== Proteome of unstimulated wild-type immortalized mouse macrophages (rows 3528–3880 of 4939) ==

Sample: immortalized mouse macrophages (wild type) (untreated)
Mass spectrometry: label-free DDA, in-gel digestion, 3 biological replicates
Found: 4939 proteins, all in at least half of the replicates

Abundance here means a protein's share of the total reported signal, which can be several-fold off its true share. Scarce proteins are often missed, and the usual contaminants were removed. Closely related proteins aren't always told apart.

Tgs1 (Trimethylguanosine synthase); 9.4 ppm
Wapl (Wings apart-like protein homolog); 9.4 ppm
Bckdhb (2-oxoisovalerate dehydrogenase subunit beta, mitochondrial); 9.4 ppm
Zzef1 (Zinc finger ZZ-type and EF-hand domain-containing protein 1); 9.4 ppm
Tor1a (Torsin-1A); 9.3 ppm
Cd28 (T-cell-specific surface glycoprotein CD28); 9.3 ppm
Slc15a4 (Solute carrier family 15 member 4); 9.3 ppm
Grm1 (Metabotropic glutamate receptor 1); 9.3 ppm
Napsa (Napsin-A); 9.2 ppm
Ldlrap1 (Low density lipoprotein receptor adapter protein 1); 9.2 ppm
Tsr2 (Pre-rRNA-processing protein TSR2 homolog); 9.2 ppm
Ctc1 (CST complex subunit CTC1); 9.2 ppm
Cpt1a (Carnitine O-palmitoyltransferase 1, liver isoform); 9.2 ppm
Dglucy (D-glutamate cyclase, mitochondrial); 9.2 ppm
Tjp2 (Tight junction protein 2); 9.2 ppm
Bag5 (BAG family molecular chaperone regulator 5); 9.1 ppm
Smg1 (Serine/threonine-protein kinase SMG1); 9.1 ppm
Capn1 (Calpain-1 catalytic subunit); 9.1 ppm
Pctp (Phosphatidylcholine transfer protein); 9.1 ppm
Tmem165 (Putative divalent cation/proton antiporter TMEM165); 9.1 ppm
Cops7b (COP9 signalosome complex subunit 7b); 9.1 ppm
Ate1 (Arginyl-tRNA--protein transferase 1); 9.1 ppm
Cyria (CYFIP-related Rac1 interactor A); 9.1 ppm
Mrps11 (Small ribosomal subunit protein uS11m); 9 ppm
Mrpl27 (Large ribosomal subunit protein bL27m); 9 ppm
Erlin1 (Erlin-1); 9 ppm
Sec16a (Protein transport protein Sec16A); 9 ppm
Ifi211 (Interferon-activable protein 211); 9 ppm
Spen (Msx2-interacting protein); 9 ppm
Gng12 (Guanine nucleotide-binding protein G(I)/G(S)/G(O) subunit gamma-12); 9 ppm
Prpf18 (Pre-mRNA-splicing factor 18); 9 ppm
Gatd1 (Glutamine amidotransferase-like class 1 domain-containing protein 1); 9 ppm
Polr2f (DNA-directed RNA polymerases I, II, and III subunit RPABC2); 9 ppm
Ppwd1 (Peptidylprolyl isomerase domain and WD repeat-containing protein 1); 9 ppm
Gstz1 (Maleylacetoacetate isomerase); 9 ppm
Aven (Cell death regulator Aven); 8.9 ppm
Spryd4 (SPRY domain-containing protein 4); 8.9 ppm
Pex3 (Peroxisomal biogenesis factor 3); 8.9 ppm
Chp1 (Calcineurin B homologous protein 1); 8.9 ppm
Plin2 (Perilipin-2); 8.9 ppm
Reep5 (Receptor expression-enhancing protein 5); 8.9 ppm
Csrp1 (Cysteine and glycine-rich protein 1); 8.9 ppm, seen in 2 of 3
Ergic3 (Endoplasmic reticulum-Golgi intermediate compartment protein 3); 8.9 ppm
Csnk1g1 (Casein kinase I isoform gamma-1); 8.9 ppm
Mob4 (MOB-like protein phocein); 8.9 ppm
Gne (Bifunctional UDP-N-acetylglucosamine 2-epimerase/N-acetylmannosamine kinase); 8.8 ppm
Farp1 (FERM, ARHGEF and pleckstrin domain-containing protein 1); 8.8 ppm
Tkfc (Triokinase/FMN cyclase); 8.8 ppm
Slc25a17 (Peroxisomal membrane protein PMP34); 8.8 ppm
Irf3 (Interferon regulatory factor 3); 8.8 ppm
Ly86 (Lymphocyte antigen 86); 8.8 ppm
Abcb8 (Mitochondrial potassium channel ATP-binding subunit); 8.8 ppm
Mrps18b (Small ribosomal subunit protein mS40); 8.8 ppm
RO60 (RNA-binding protein Ro60); 8.8 ppm
Rbm5 (RNA-binding protein 5); 8.7 ppm
Chaf1b (Chromatin assembly factor 1 subunit B); 8.7 ppm
Rmdn1 (Regulator of microtubule dynamics protein 1); 8.7 ppm
Jpt1 (Jupiter microtubule associated homolog 1); 8.7 ppm
Tbc1d17 (TBC1 domain family member 17); 8.7 ppm
Pus7l (Pseudouridylate synthase PUS7L); 8.7 ppm
Tut1 (Speckle targeted PIP5K1A-regulated poly(A) polymerase); 8.7 ppm
Parl (Presenilin-associated rhomboid-like protein, mitochondrial); 8.7 ppm
Ints5 (Integrator complex subunit 5); 8.7 ppm
Orc5 (Origin recognition complex subunit 5); 8.7 ppm
Dnajc19 (Mitochondrial import inner membrane translocase subunit TIM14); 8.7 ppm
Mrpl58 (Large ribosomal subunit protein mL62); 8.6 ppm
Eef1akmt4 (EEF1A lysine methyltransferase 4); 8.6 ppm
Chrac1 (Chromatin accessibility complex protein 1); 8.6 ppm
Dok3 (Docking protein 3); 8.6 ppm
Dnajc5 (DnaJ homolog subfamily C member 5); 8.6 ppm
Rsrc1 (Serine/Arginine-related protein 53); 8.6 ppm
Smarcad1 (SWI/SNF-related matrix-associated actin-dependent regulator of chromatin subfamily A containing DEAD/H box 1); 8.6 ppm
Praf2 (PRA1 family protein 2); 8.6 ppm
Pop4 (Ribonuclease P protein subunit p29); 8.6 ppm
Diablo (Diablo IAP-binding mitochondrial protein); 8.5 ppm
Rnaset2a (Ribonuclease T2-A); 8.5 ppm
Rbm38 (RNA-binding protein 38); 8.5 ppm
Mrpl32 (Large ribosomal subunit protein bL32m); 8.5 ppm
Tdp1 (Tyrosyl-DNA phosphodiesterase 1); 8.5 ppm
Aasdhppt (L-aminoadipate-semialdehyde dehydrogenase-phosphopantetheinyl transferase); 8.5 ppm
Cdk5 (Cyclin-dependent kinase 5); 8.5 ppm
Eif4g3 (Eukaryotic translation initiation factor 4 gamma 3); 8.4 ppm
Lsm1 (U6 snRNA-associated Sm-like protein LSm1); 8.4 ppm
Ube2f (NEDD8-conjugating enzyme UBE2F); 8.4 ppm
Golm1 (Golgi membrane protein 1); 8.4 ppm
Fn3krp (Ketosamine-3-kinase); 8.4 ppm
Scarb1 (Scavenger receptor class B member 1); 8.4 ppm
Nipsnap1 (Protein NipSnap homolog 1); 8.4 ppm
Dock11 (Dedicator of cytokinesis protein 11); 8.3 ppm
Fam111a (Serine protease FAM111A); 8.3 ppm
Plekhm1 (Pleckstrin homology domain-containing family M member 1); 8.3 ppm
Ankrd44 (Serine/threonine-protein phosphatase 6 regulatory ankyrin repeat subunit B); 8.3 ppm
Pdlim2 (PDZ and LIM domain protein 2); 8.3 ppm
Tbcc (Tubulin-specific chaperone C); 8.3 ppm
Rtn4ip1 (NAD(P)H oxidoreductase RTN4IP1, mitochondrial); 8.3 ppm
Ppig (Peptidyl-prolyl cis-trans isomerase G); 8.3 ppm
Gle1 (mRNA export factor GLE1); 8.3 ppm
Wdr11 (WD repeat-containing protein 11); 8.3 ppm
Gtf3c1 (General transcription factor 3C polypeptide 1); 8.2 ppm
Acsl3 (Fatty acid CoA ligase Acsl3); 8.2 ppm
Mrps33 (Small ribosomal subunit protein mS33); 8.2 ppm
Sphk2 (Sphingosine kinase 2); 8.2 ppm
Pnpla7 (Patatin-like phospholipase domain-containing protein 7); 8.2 ppm
Slu7 (Pre-mRNA-splicing factor SLU7); 8.2 ppm
Chek1 (Serine/threonine-protein kinase Chk1); 8.2 ppm
Mrfap1 (MORF4 family-associated protein 1); 8.2 ppm
Dus3l (tRNA-dihydrouridine(47) synthase [NAD(P)(+)]-like); 8.2 ppm
Cox7a2l (Cytochrome c oxidase subunit 7A2-like, mitochondrial); 8.2 ppm
Tmem176b (Transmembrane protein 176B); 8.2 ppm
Retreg3 (Reticulophagy regulator 3); 8.2 ppm
Hsdl1 (Inactive hydroxysteroid dehydrogenase-like protein 1); 8.2 ppm
Arfip2 (Arfaptin-2); 8.1 ppm
Dctd (Deoxycytidylate deaminase); 8.1 ppm
Phpt1 (14 kDa phosphohistidine phosphatase); 8.1 ppm
Pigu (GPI-anchor transamidase component PIGU); 8.1 ppm
Arln (Sarcoplasmic/endoplasmic reticulum calcium ATPase regulator ARLN); 8.1 ppm, seen in 2 of 3
Pgrmc1 (Membrane-associated progesterone receptor component 1); 8.1 ppm
Med23 (Mediator of RNA polymerase II transcription subunit 23); 8.1 ppm
Hypk (Huntingtin-interacting protein K); 8.1 ppm
Ints6 (Integrator complex subunit 6); 8.1 ppm
Osbpl11 (Oxysterol-binding protein-related protein 11); 8 ppm
Golga7 (Golgin subfamily A member 7); 8 ppm
Htatsf1 (17S U2 SnRNP complex component HTATSF1); 8 ppm
Atpaf2 (ATP synthase mitochondrial F1 complex assembly factor 2); 8 ppm
Tprkb (EKC/KEOPS complex subunit Tprkb); 8 ppm
Trappc1 (Trafficking protein particle complex subunit 1); 8 ppm
Tax1bp3 (Tax1-binding protein 3); 8 ppm
Cd300a (CMRF35-like molecule 8); 8 ppm
Polr2i (DNA-directed RNA polymerase II subunit RPB9); 8 ppm
Gcc2 (GRIP and coiled-coil domain-containing protein 2); 7.9 ppm
Pik3c3 (Phosphatidylinositol 3-kinase catalytic subunit type 3); 7.9 ppm
Pip4k2b (Phosphatidylinositol 5-phosphate 4-kinase type-2 beta); 7.9 ppm
Gale (UDP-glucose 4-epimerase); 7.9 ppm
Plxdc1 (Plexin domain-containing protein 1); 7.9 ppm
Ttc33 (Tetratricopeptide repeat protein 33); 7.9 ppm
Tm9sf1 (Transmembrane 9 superfamily member 1); 7.9 ppm
Tanc1 (Protein TANC1); 7.9 ppm
Alkbh3 (Alpha-ketoglutarate-dependent dioxygenase alkB homolog 3); 7.9 ppm
Alg8 (Dolichyl pyrophosphate Glc1Man9GlcNAc2 alpha-1,3-glucosyltransferase); 7.9 ppm
Aen (Apoptosis-enhancing nuclease); 7.9 ppm
Ythdc2 (3'-5' RNA helicase YTHDC2); 7.9 ppm
Nadk (NAD kinase); 7.8 ppm
Cmip (C-Maf-inducing protein); 7.8 ppm, seen in 2 of 3
Hddc2 (5'-deoxynucleotidase HDDC2); 7.8 ppm
Trmu (Mitochondrial tRNA-specific 2-thiouridylase 1); 7.8 ppm
Prkar2b (cAMP-dependent protein kinase type II-beta regulatory subunit); 7.8 ppm
Pilra (Paired immunoglobulin-like type 2 receptor alpha); 7.8 ppm
Ints9 (Integrator complex subunit 9); 7.8 ppm
Rufy3 (Protein RUFY3); 7.8 ppm
Q9D937 (Uncharacterized protein C11orf98 homolog); 7.8 ppm
Nop10 (H/ACA ribonucleoprotein complex subunit 3); 7.8 ppm
Pqbp1 (Polyglutamine-binding protein 1); 7.8 ppm
Myd88 (Myeloid differentiation primary response protein MyD88); 7.8 ppm
Chmp7 (Charged multivesicular body protein 7); 7.7 ppm
Kdm2a (Lysine-specific demethylase 2A); 7.7 ppm
Agpat5 (1-acyl-sn-glycerol-3-phosphate acyltransferase epsilon); 7.7 ppm
L2hgdh (L-2-hydroxyglutarate dehydrogenase, mitochondrial); 7.7 ppm
Cmc1 (COX assembly mitochondrial protein homolog); 7.7 ppm
Chmp1b1 (Charged multivesicular body protein 1B1); 7.7 ppm
Ssu72 (RNA polymerase II subunit A C-terminal domain phosphatase SSU72); 7.7 ppm
Syne1 (Nesprin-1); 7.7 ppm, seen in 2 of 3
Clcn5 (H(+)/Cl(-) exchange transporter 5); 7.7 ppm
Gadd45gip1 (Large ribosomal subunit protein mL64); 7.7 ppm
Pom121 (Nuclear envelope pore membrane protein POM 121); 7.7 ppm
Man2c1 (Alpha-mannosidase 2C1); 7.7 ppm
Cnot7 (CCR4-NOT transcription complex subunit 7); 7.7 ppm
Ublcp1 (Ubiquitin-like domain-containing CTD phosphatase 1); 7.7 ppm
Wdr76 (WD repeat-containing protein 76); 7.6 ppm
Ubxn6 (UBX domain-containing protein 6); 7.6 ppm
Sass6 (Spindle assembly abnormal protein 6 homolog); 7.6 ppm
Spns1 (Protein spinster homolog 1); 7.6 ppm
Dynll1 (Dynein light chain 1, cytoplasmic); 7.6 ppm
Ogfod1 (Prolyl 3-hydroxylase OGFOD1); 7.6 ppm
Lsm5 (U6 snRNA-associated Sm-like protein LSm5); 7.6 ppm
Ndufs6 (NADH dehydrogenase [ubiquinone] iron-sulfur protein 6, mitochondrial); 7.6 ppm
Nde1 (Nuclear distribution protein nudE homolog 1); 7.5 ppm
Commd8 (COMM domain-containing protein 8); 7.5 ppm
Ipo13 (Importin-13); 7.5 ppm
Rpp14 (Ribonuclease P protein subunit p14); 7.5 ppm
Ikzf1 (DNA-binding protein Ikaros); 7.5 ppm
Aagab (Alpha- and gamma-adaptin-binding protein p34); 7.5 ppm
Galnt6 (Polypeptide N-acetylgalactosaminyltransferase 6); 7.5 ppm
Slc7a1 (High affinity cationic amino acid transporter 1); 7.5 ppm
Chm (Rab proteins geranylgeranyltransferase component A 1); 7.5 ppm
Commd1 (COMM domain-containing protein 1); 7.4 ppm
Gatb (Glutamyl-tRNA(Gln) amidotransferase subunit B, mitochondrial); 7.4 ppm
Bnip2 (BCL2/adenovirus E1B 19 kDa protein-interacting protein 2); 7.4 ppm
Rftn1 (Raftlin); 7.4 ppm
Hscb (Iron-sulfur cluster co-chaperone protein HscB); 7.4 ppm
Vps26b (Vacuolar protein sorting-associated protein 26B); 7.4 ppm
Nepro (Nucleolus and neural progenitor protein); 7.4 ppm
Zbtb8os (Protein archease); 7.4 ppm
Nubpl (Iron-sulfur cluster transfer protein NUBPL); 7.4 ppm
Trmt1l (tRNA (guanine(27)-N(2))-dimethyltransferase); 7.4 ppm
Cdk8 (Cyclin-dependent kinase 8); 7.4 ppm
Cd47 (Leukocyte surface antigen CD47); 7.4 ppm
Rab12 (Ras-related protein Rab-12); 7.4 ppm
Msi2 (RNA-binding protein Musashi homolog 2); 7.4 ppm
Fdx2 (Ferredoxin-2, mitochondrial); 7.3 ppm
Rimoc1 (RAB7A-interacting MON1-CCZ1 complex subunit 1); 7.3 ppm
Rprd1a (Regulation of nuclear pre-mRNA domain-containing protein 1A); 7.3 ppm
Stx18 (Syntaxin-18); 7.3 ppm
Tp53bp1 (TP53-binding protein 1); 7.3 ppm
Casp7 (Caspase-7); 7.3 ppm
Cpsf4 (Cleavage and polyadenylation specificity factor subunit 4); 7.2 ppm
Ube2g2 (Ubiquitin-conjugating enzyme E2 G2); 7.2 ppm
Glipr1 (Glioma pathogenesis-related protein 1); 7.2 ppm
Rbbp6 (E3 ubiquitin-protein ligase RBBP6); 7.2 ppm
Gpn1 (GPN-loop GTPase 1); 7.2 ppm
Gpr84 (G-protein coupled receptor 84); 7.2 ppm
Gmpr (GMP reductase 1); 7.2 ppm
Ero1b (ERO1-like protein beta); 7.2 ppm
Hccs (Holocytochrome c-type synthase); 7.2 ppm
Herpud1 (Homocysteine-responsive endoplasmic reticulum-resident ubiquitin-like domain member 1 protein); 7.2 ppm
Pik3r6 (Phosphoinositide 3-kinase regulatory subunit 6); 7.2 ppm
Ahctf1 (Protein ELYS); 7.2 ppm
Pdlim4 (PDZ and LIM domain protein 4); 7.2 ppm
Alg2 (Alpha-1,3/1,6-mannosyltransferase ALG2); 7.2 ppm
Ogfr (Opioid growth factor receptor); 7.2 ppm
Ccdc90b (Coiled-coil domain-containing protein 90B, mitochondrial); 7.2 ppm
Trappc6b (Trafficking protein particle complex subunit 6B); 7.1 ppm
Iap (IgE-binding protein); 7.1 ppm
Zc3hc1 (Zinc finger C3HC-type protein 1); 7.1 ppm
Osbpl2 (Oxysterol-binding protein-related protein 2); 7.1 ppm
Ubr7 (Putative E3 ubiquitin-protein ligase UBR7); 7.1 ppm
Mbd2 (Methyl-CpG-binding domain protein 2); 7.1 ppm
Exog (Nuclease EXOG, mitochondrial); 7.1 ppm
Kras (GTPase KRas); 7.1 ppm
Tmem14c (Transmembrane protein 14C); 7.1 ppm
Airim (AFG2-interacting ribosome maturation factor); 7.1 ppm
Rpl36a (Large ribosomal subunit protein eL42); 7.1 ppm
Dlgap4 (Disks large-associated protein 4); 7.1 ppm
IntS13 (Integrator complex subunit 13); 7.1 ppm
Fdx1 (Adrenodoxin, mitochondrial); 7.1 ppm
Dpy30 (Protein dpy-30 homolog); 7.1 ppm
Def6 (Differentially expressed in FDCP 6); 7 ppm
Ralgapa2 (Ral GTPase-activating protein subunit alpha-2); 7 ppm
Eef1akmt1 (EEF1A lysine methyltransferase 1); 7 ppm
Elmo2 (Engulfment and cell motility protein 2); 7 ppm
Lhpp (Phospholysine phosphohistidine inorganic pyrophosphate phosphatase); 7 ppm
Trabd (TraB domain-containing protein); 7 ppm
Pmm1 (Phosphomannomutase 1); 6.9 ppm
Senp1 (Sentrin-specific protease 1); 6.9 ppm
Qrich1 (Transcriptional regulator QRICH1); 6.9 ppm
Brk1 (Protein BRICK1); 6.9 ppm
Cab39l (Calcium-binding protein 39-like); 6.9 ppm
Add1 (Alpha-adducin); 6.9 ppm
Cln5 (Bis(monoacylglycero)phosphate synthase CLN5); 6.9 ppm
Plscr1 (Phospholipid scramblase 1); 6.9 ppm
Adar (Double-stranded RNA-specific adenosine deaminase); 6.9 ppm
Gemin6 (Gem-associated protein 6); 6.9 ppm
Smad4 (Mothers against decapentaplegic homolog 4); 6.8 ppm
Ccdc9 (Coiled-coil domain-containing protein 9); 6.8 ppm
Mlh1 (DNA mismatch repair protein Mlh1); 6.8 ppm
Mtss1 (Protein MTSS 1); 6.8 ppm
Asap1 (Arf-GAP with SH3 domain, ANK repeat and PH domain-containing protein 1); 6.8 ppm
Gnl3l (Guanine nucleotide-binding protein-like 3-like protein); 6.8 ppm
Chd8 (Chromodomain-helicase-DNA-binding protein 8); 6.8 ppm
Smc5 (Structural maintenance of chromosomes protein 5); 6.8 ppm
Pomp (Proteasome maturation protein); 6.8 ppm
Eipr1 (EARP and GARP complex-interacting protein 1); 6.7 ppm
Sumf2 (Inactive C-alpha-formylglycine-generating enzyme 2); 6.7 ppm
Ints15 (Integrator complex subunit 15); 6.7 ppm
Scnm1 (Sodium channel modifier 1); 6.7 ppm
Cdipt (CDP-diacylglycerol--inositol 3-phosphatidyltransferase); 6.7 ppm
Abhd11 (sn-1-specific diacylglycerol lipase ABHD11); 6.6 ppm
Oxr1 (Oxidation resistance protein 1); 6.6 ppm
Pdzd8 (PDZ domain-containing protein 8); 6.6 ppm
Nhlrc3 (NHL repeat-containing protein 3); 6.6 ppm
Elovl1 (Very long chain fatty acid elongase 1); 6.6 ppm
Ppcs (Phosphopantothenate--cysteine ligase); 6.6 ppm
Ap5z1 (AP-5 complex subunit zeta-1); 6.6 ppm
Micos13 (MICOS complex subunit MIC13); 6.6 ppm
Snx17 (Sorting nexin-17); 6.6 ppm
Actbl2 (Beta-actin-like protein 2); 6.6 ppm
Rpusd2 (Pseudouridylate synthase RPUSD2); 6.6 ppm
Cryl1 (Lambda-crystallin homolog); 6.6 ppm
Pecr (Peroxisomal trans-2-enoyl-CoA reductase); 6.6 ppm
Ciao2b (Cytosolic iron-sulfur assembly component 2B); 6.6 ppm
Tmx4 (Thioredoxin-related transmembrane protein 4); 6.6 ppm
Mepce (7SK snRNA methylphosphate capping enzyme); 6.6 ppm
Eny2 (Transcription and mRNA export factor ENY2); 6.5 ppm
Ephx1 (Epoxide hydrolase 1); 6.5 ppm
Mospd2 (Motile sperm domain-containing protein 2); 6.5 ppm
Arb2a (Cotranscriptional regulator ARB2A); 6.5 ppm
Elf2 (ETS-related transcription factor Elf-2); 6.5 ppm
Zcchc9 (Zinc finger CCHC domain-containing protein 9); 6.5 ppm
F10 (Coagulation factor X); 6.5 ppm
Tor1b (Torsin-1B); 6.5 ppm
Samsn1 (SAM domain-containing protein SAMSN-1); 6.5 ppm
Atg2a (Autophagy-related protein 2 homolog A); 6.5 ppm
Nrm (Nurim); 6.5 ppm
Surf2 (Surfeit locus protein 2); 6.5 ppm
Smcr8 (Guanine nucleotide exchange protein SMCR8); 6.5 ppm
Wdr6 (tRNA (34-2'-O)-methyltransferase regulator WDR6); 6.5 ppm
Phf6 (PHD finger protein 6); 6.4 ppm
Odr4 (Protein odr-4 homolog); 6.4 ppm
Elovl5 (Very long chain fatty acid elongase 5); 6.4 ppm
Crot (Peroxisomal carnitine O-octanoyltransferase); 6.4 ppm
Phf10 (PHD finger protein 10); 6.4 ppm
Cadm1 (Cell adhesion molecule 1); 6.4 ppm
Pole (DNA polymerase epsilon catalytic subunit A); 6.4 ppm
Cers5 (Ceramide synthase 5); 6.4 ppm
Rngtt (mRNA-capping enzyme); 6.4 ppm
H2bc26 (Histone H2B type 3-B); 6.4 ppm
Aoc2 (Amine oxidase [copper-containing] 2); 6.3 ppm
Galns (N-acetylgalactosamine-6-sulfatase); 6.3 ppm
Dhx33 (ATP-dependent RNA helicase DHX33); 6.3 ppm
Itgb3 (Integrin beta-3); 6.3 ppm
Gpam (Glycerol-3-phosphate acyltransferase 1, mitochondrial); 6.3 ppm
Chchd1 (Small ribosomal subunit protein mS37); 6.3 ppm
Mtmr2 (Phosphatidylinositol-3,5-bisphosphate 3-phosphatase MTMR2); 6.3 ppm
Lxn (Latexin); 6.3 ppm
Tmem209 (Transmembrane protein 209); 6.3 ppm
Eif2ak4 (eIF-2-alpha kinase GCN2); 6.3 ppm
Auh (Methylglutaconyl-CoA hydratase, mitochondrial); 6.3 ppm, seen in 2 of 3
Arpp19 (cAMP-regulated phosphoprotein 19); 6.2 ppm, seen in 2 of 3
Nmi (N-myc-interactor); 6.2 ppm
Man2b2 (Epididymis-specific alpha-mannosidase); 6.2 ppm
Ift22 (Intraflagellar transport protein 22 homolog); 6.2 ppm
Zcchc8 (Zinc finger CCHC domain-containing protein 8); 6.2 ppm
Nudcd3 (NudC domain-containing protein 3); 6.2 ppm
Pf4 (Platelet factor 4); 6.2 ppm
Ppp2r2d (Serine/threonine-protein phosphatase 2A 55 kDa regulatory subunit B delta isoform); 6.1 ppm
Taf6 (Transcription initiation factor TFIID subunit 6); 6.1 ppm
Irgq (Immunity-related GTPase family Q protein); 6.1 ppm
Scaf4 (SR-related and CTD-associated factor 4); 6.1 ppm
Uprt (Uracil phosphoribosyltransferase homolog); 6.1 ppm
Hmgcr (3-hydroxy-3-methylglutaryl-coenzyme A reductase); 6.1 ppm
Tmem70 (Transmembrane protein 70, mitochondrial); 6.1 ppm
Rabgap1 (Rab GTPase-activating protein 1); 6 ppm
Commd6 (COMM domain-containing protein 6); 6 ppm
Surf1 (Surfeit locus protein 1); 6 ppm
Ccdc97 (Coiled-coil domain-containing protein 97); 6 ppm, seen in 2 of 3
Arfgap3 (ADP-ribosylation factor GTPase-activating protein 3); 6 ppm
Kif14 (Kinesin-like protein KIF14); 6 ppm
Taf9 (Transcription initiation factor TFIID subunit 9); 6 ppm
Sfr1 (Swi5-dependent recombination DNA repair protein 1 homolog); 6 ppm
Ercc3 (General transcription and DNA repair factor IIH helicase/translocase subunit XPB); 5.9 ppm
Cggbp1 (CGG triplet repeat-binding protein 1); 5.9 ppm
Clptm1l (Lipid scramblase CLPTM1L); 5.9 ppm
Ylpm1 (YLP motif-containing protein 1); 5.9 ppm
Vamp3 (Vesicle-associated membrane protein 3); 5.9 ppm
Irf2bp1 (Interferon regulatory factor 2-binding protein 1); 5.9 ppm
Neu1 (Sialidase-1); 5.9 ppm
Camkk2 (Calcium/calmodulin-dependent protein kinase kinase 2); 5.9 ppm
Sgk3 (Serine/threonine-protein kinase Sgk3); 5.9 ppm
Slc12a6 (Solute carrier family 12 member 6); 5.9 ppm
Arl11 (ADP-ribosylation factor-like protein 11); 5.9 ppm
Scfd2 (Sec1 family domain-containing protein 2); 5.9 ppm
Ercc1 (DNA excision repair protein ERCC-1); 5.9 ppm
Rad51ap1 (RAD51-associated protein 1); 5.9 ppm
Ube4a (Ubiquitin conjugation factor E4 A); 5.9 ppm